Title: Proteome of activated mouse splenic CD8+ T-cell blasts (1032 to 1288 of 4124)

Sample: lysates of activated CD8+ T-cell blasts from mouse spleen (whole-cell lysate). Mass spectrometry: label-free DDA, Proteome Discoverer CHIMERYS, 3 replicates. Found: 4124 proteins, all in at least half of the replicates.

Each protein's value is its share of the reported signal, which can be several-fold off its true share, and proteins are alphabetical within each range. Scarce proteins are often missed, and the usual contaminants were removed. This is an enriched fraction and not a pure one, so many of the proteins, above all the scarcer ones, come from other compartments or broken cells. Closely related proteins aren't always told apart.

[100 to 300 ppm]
Aimp1 Aminoacyl tRNA synthase complex-interacting multifunctional protein 1
Ap2m1 AP-2 complex subunit mu
Atp6v1b2 V-type proton ATPase subunit B, brain isoform
Bcap31 B-cell receptor-associated protein 31
Cbfb Core-binding factor subunit beta
Cpsf3 Cleavage and polyadenylation specificity factor subunit 3
Eif2a Eukaryotic translation initiation factor 2A
Eloc Elongin-C
Exosc10 Exosome complex component 10
FAM120A Constitutive coactivator of PPAR-gamma-like protein 1
Grb2 Growth factor receptor-bound protein 2
Gtpbp1 GTP-binding protein 1
Ikzf1 DNA-binding protein Ikaros
Il2ra Interleukin-2 receptor subunit alpha
Inpp4b Type II inositol 3,4-bisphosphate 4-phosphatase
Itgb1 Integrin beta-1
Lasp1 LIM and SH3 domain protein 1
Lrrc47 Leucine-rich repeat-containing protein 47
Manf Mesencephalic astrocyte-derived neurotrophic factor
Nckap1l Nck-associated protein 1-like
Nup107 Nuclear pore complex protein Nup107
Pak1ip1 p21-activated protein kinase-interacting protein 1
Pip4k2a Phosphatidylinositol 5-phosphate 4-kinase type-2 alpha
Psmd9 26S proteasome non-ATPase regulatory subunit 9
Qdpr Dihydropteridine reductase
Rad23b UV excision repair protein RAD23 homolog B
Rfc5 Replication factor C subunit 5
Sec31a Protein transport protein Sec31A
Sec61b Protein transport protein Sec61 subunit beta
Snrnp40 U5 small nuclear ribonucleoprotein 40 kDa protein
Snx1 Sorting nexin-1
Tmed9 Transmembrane emp24 domain-containing protein 9
Wdr3 WD repeat-containing protein 3

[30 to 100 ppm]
Acaa1a 3-ketoacyl-CoA thiolase A, peroxisomal
Acaa2 3-ketoacyl-CoA thiolase, mitochondrial
Acad9 Complex I assembly factor ACAD9, mitochondrial
Acadvl Very long-chain specific acyl-CoA dehydrogenase, mitochondrial
Acap1 Arf-GAP with coiled-coil, ANK repeat and PH domain-containing protein 1
Actr1a Alpha-centractin
Add3 Gamma-adducin
Aifm1 Apoptosis-inducing factor 1, mitochondrial
Aip AH receptor-interacting protein
Apbb1ip Amyloid beta A4 precursor protein-binding family B member 1-interacting protein
Arhgap18 Rho GTPase-activating protein 18
Arhgef2 Rho guanine nucleotide exchange factor 2
Arl6ip5 PRA1 family protein 3
Arl8b ADP-ribosylation factor-like protein 8B
Arpc5l Actin-related protein 2/3 complex subunit 5-like protein
Arrb2 Beta-arrestin-2
Atl3 Atlastin-3
B4galnt1 Beta-1,4 N-acetylgalactosaminyltransferase 1
Bax Apoptosis regulator BAX
Bcat1 Branched-chain-amino-acid aminotransferase, cytosolic
Bccip BRCA2 and CDKN1A-interacting protein
Bclaf1 Bcl-2-associated transcription factor 1
Bdh1 D-beta-hydroxybutyrate dehydrogenase, mitochondrial
Blvra Biliverdin reductase A
Brix1 Ribosome biogenesis protein BRX1 homolog
Bud31 Protein BUD31 homolog
Capn7 Calpain-7
Capns1 Calpain small subunit 1
Cat Catalase
Ccar2 Cell cycle and apoptosis regulator protein 2
Cd69 Early activation antigen CD69
Cd82 CD82 antigen
Cdk2 Cyclin-dependent kinase 2
Cherp Calcium homeostasis endoplasmic reticulum protein
Cluh Clustered mitochondria protein homolog
Cmpk1 UMP-CMP kinase
Cnp 2',3'-cyclic-nucleotide 3'-phosphodiesterase
Cope Coatomer subunit epsilon
Cops2 COP9 signalosome complex subunit 2
Cox5a Cytochrome c oxidase subunit 5A, mitochondrial
Cpne1 Copine-1
Cpne3 Copine-3
Cpsf1 Cleavage and polyadenylation specificity factor subunit 1
Cul1 Cullin-1
Cul3 Cullin-3
Cycs Cytochrome c, somatic
Ddx47 Probable ATP-dependent RNA helicase DDX47
Dimt1 Dimethyladenosine transferase
Dlst Dihydrolipoyllysine-residue succinyltransferase component of 2-oxoglutarate dehydrogenase complex, mitochondrial
Dnajc8 DnaJ homolog subfamily C member 8
Dnm1l Dynamin-1-like protein
Dock11 Dedicator of cytokinesis protein 11
Dpp4 Dipeptidyl peptidase 4
Dync1li1 Cytoplasmic dynein 1 light intermediate chain 1
Edc4 Enhancer of mRNA-decapping protein 4
Eif1a Eukaryotic translation initiation factor 1A
Eif4b Eukaryotic translation initiation factor 4B
Elac2 Zinc phosphodiesterase ELAC protein 2
Emg1 Ribosomal RNA small subunit methyltransferase NEP1
Erp29 Endoplasmic reticulum resident protein 29
Exosc2 Exosome complex component RRP4
Fam98b Protein FAM98B
Fkbp8 Peptidyl-prolyl cis-trans isomerase FKBP8
Flot1 Flotillin-1
Ftsj3 pre-rRNA 2'-O-ribose RNA methyltransferase FTSJ3
Fxr1 RNA-binding protein FXR1
Galnt7 N-acetylgalactosaminyltransferase 7
Gbp7 Guanylate-binding protein 7
Gemin5 Gem-associated protein 5
Gimap9 GTPase IMAP family member 9
Gmfb Glia maturation factor beta
Gmfg Glia maturation factor gamma
Gnai3 Guanine nucleotide-binding protein G(i) subunit alpha-3
Gnl2 Nucleolar GTP-binding protein 2
Gps1 COP9 signalosome complex subunit 1
Grpel1 GrpE protein homolog 1, mitochondrial
Gsto1 Glutathione S-transferase omega-1
Gtf2f2 General transcription factor IIF subunit 2
Heatr3 HEAT repeat-containing protein 3
Hectd1 E3 ubiquitin-protein ligase HECTD1
Hells Lymphocyte-specific helicase
Hm13 Signal peptide peptidase
Hsd17b10 3-hydroxyacyl-CoA dehydrogenase type-2
Iars2 Isoleucine--tRNA ligase, mitochondrial
Icam1 Intercellular adhesion molecule 1
Idh3g Isocitrate dehydrogenase [NAD] subunit gamma 1, mitochondrial
Igf2r Cation-independent mannose-6-phosphate receptor
Ints3 Integrator complex subunit 3
Irf8 Interferon regulatory factor 8
Kif11 Kinesin-like protein KIF11
Kif15 Kinesin-like protein KIF15
Klhdc4 Kelch domain-containing protein 4
Krit1 Krev interaction trapped protein 1
Krr1 KRR1 small subunit processome component homolog
Larp7 La-related protein 7
Lman1 Protein ERGIC-53
Lss Lanosterol synthase
Lyar Cell growth-regulating nucleolar protein
Lypla2 Acyl-protein thioesterase 2
Macf1 Microtubule-actin cross-linking factor 1, isoforms 1/2/3/4
Man2a1 Alpha-mannosidase 2
Map4 Microtubule-associated protein 4
Mapk14 Mitogen-activated protein kinase 14
Maz Myc-associated zinc finger protein
Mdp1 Magnesium-dependent phosphatase 1
Memo1 Protein MEMO1
Mia2 Melanoma inhibitory activity protein 2
Mical1 [F-actin]-monooxygenase MICAL1
Mlec Malectin
Mndal Myeloid cell nuclear differentiation antigen-like protein
Mob1b MOB kinase activator 1B
Mtdh Protein LYRIC
Mtpn Myotrophin
Mvp Major vault protein
Ncaph Condensin complex subunit 2
Ndufs2 NADH dehydrogenase [ubiquinone] iron-sulfur protein 2, mitochondrial
Ndufv1 NADH dehydrogenase [ubiquinone] flavoprotein 1, mitochondrial
Nfkb2 Nuclear factor NF-kappa-B p100 subunit
Niban1 Protein Niban 1
Nmi N-myc-interactor
Nol6 Nucleolar protein 6
Nom1 Nucleolar MIF4G domain-containing protein 1
Nomo1 BOS complex subunit NOMO1
Npc2 NPC intracellular cholesterol transporter 2
Nrdc Nardilysin
Nsd1 Histone-lysine N-methyltransferase, H3 lysine-36 specific
Nudt5 ADP-sugar pyrophosphatase
Nup160 Nuclear pore complex protein Nup160
Nxf1 Nuclear RNA export factor 1
Oxsr1 Serine/threonine-protein kinase OSR1
Papola Poly(A) polymerase alpha
Pbdc1 Protein PBDC1
Pds5b Sister chromatid cohesion protein PDS5 homolog B
Pi4ka Phosphatidylinositol 4-kinase alpha
Picalm Phosphatidylinositol-binding clathrin assembly protein
Pnn Pinin
Por NADPH--cytochrome P450 reductase
Ppp5c Serine/threonine-protein phosphatase 5
Ppp6c Serine/threonine-protein phosphatase 6 catalytic subunit
Prkcsh Glucosidase 2 subunit beta
Prpf3 U4/U6 small nuclear ribonucleoprotein Prp3
Prpf31 U4/U6 small nuclear ribonucleoprotein Prp31
Prps2 Ribose-phosphate pyrophosphokinase 2
Prrc2c Protein PRRC2C
Psmb6 Proteasome subunit beta type-6
Psmb7 Proteasome subunit beta type-7
Psmd5 26S proteasome non-ATPase regulatory subunit 5
Pstpip1 Proline-serine-threonine phosphatase-interacting protein 1
Ptprcap Protein tyrosine phosphatase receptor type C-associated protein
Pus7 Pseudouridylate synthase 7 homolog
Rab35 Ras-related protein Rab-35
Rad21 Double-strand-break repair protein rad21 homolog
Rars2 Probable arginine--tRNA ligase, mitochondrial
Rasgrp2 RAS guanyl-releasing protein 2
Rbm28 RNA-binding protein 28
Rexo2 Oligoribonuclease, mitochondrial
Rfc2 Replication factor C subunit 2
Rfc3 Replication factor C subunit 3
Rnmt mRNA cap guanine-N(7) methyltransferase
Rpa2 Replication protein A 32 kDa subunit
Rpia Ribose-5-phosphate isomerase
Rps27l Small ribosomal subunit protein eS27-like
Rrp9 U3 small nucleolar RNA-interacting protein 2
Samm50 Sorting and assembly machinery component 50 homolog
Sar1b Small COPII coat GTPase SAR1B
Sarnp SAP domain-containing ribonucleoprotein
Sbds Ribosome maturation protein SBDS
Sec13 Protein SEC13 homolog
Sec22b Vesicle-trafficking protein SEC22b
Sec23b Protein transport protein Sec23B
Sec24a Protein transport protein Sec24A
Sec61a1 Protein transport protein Sec61 subunit alpha isoform 1
Sema4d Semaphorin-4D
Sf3a2 Splicing factor 3A subunit 2
Skic8 Superkiller complex protein 8
Slc16a1 Monocarboxylate transporter 1
Slc30a7 Zinc transporter 7
Slc44a2 Choline transporter-like protein 2
Slc7a5 Large neutral amino acids transporter small subunit 1
Smarcc2 SWI/SNF complex subunit SMARCC2
Smg8 Nonsense-mediated mRNA decay factor SMG8
Smpd4 Sphingomyelin phosphodiesterase 4
Snrpe Small nuclear ribonucleoprotein E
Snw1 SNW domain-containing protein 1
Sod2 Superoxide dismutase [Mn], mitochondrial
Sri Sorcin
Srpra Signal recognition particle receptor subunit alpha
Srsf10 Serine/arginine-rich splicing factor 10
Stk4 Serine/threonine-protein kinase 4
Sympk Symplekin
Tbca Tubulin-specific chaperone A
Tbcd Tubulin-specific chaperone D
Tbl2 Transducin beta-like protein 2
Tcea1 Transcription elongation factor A protein 1
Tes Testin
Thoc2 THO complex subunit 2
Tm9sf2 Transmembrane 9 superfamily member 2
Tmed2 Transmembrane emp24 domain-containing protein 2
Tmed5 Transmembrane emp24 domain-containing protein 5
Tmod3 Tropomodulin-3
Tomm40 Mitochondrial import receptor subunit TOM40 homolog
Tor1aip1 Torsin-1A-interacting protein 1
Tpd52l2 Tumor protein D54
Tpx2 Targeting protein for Xklp2
Trnt1 CCA tRNA nucleotidyltransferase 1, mitochondrial
Tsr1 Pre-rRNA-processing protein TSR1 homolog
Ttll12 Tubulin--tyrosine ligase-like protein 12
Tubal3 Tubulin alpha chain-like 3
Txndc5 Thioredoxin domain-containing protein 5
U2surp U2 snRNP-associated SURP motif-containing protein
Ubap2l Ubiquitin-associated protein 2-like
Ubash3a Ubiquitin-associated and SH3 domain-containing protein A
Ube2m NEDD8-conjugating enzyme Ubc12
Ubr5 E3 ubiquitin-protein ligase UBR5
Uchl3 Ubiquitin carboxyl-terminal hydrolase isozyme L3
Ugp2 UTP--glucose-1-phosphate uridylyltransferase
Unc13d Protein unc-13 homolog D
Usp39 Ubiquitin carboxyl-terminal hydrolase 39
Vbp1 Prefoldin subunit 3
Vps29 Vacuolar protein sorting-associated protein 29
Vps36 Vacuolar protein-sorting-associated protein 36
Wipf1 WAS/WASL-interacting protein family member 1
Xpnpep1 Xaa-Pro aminopeptidase 1
Xpo7 Exportin-7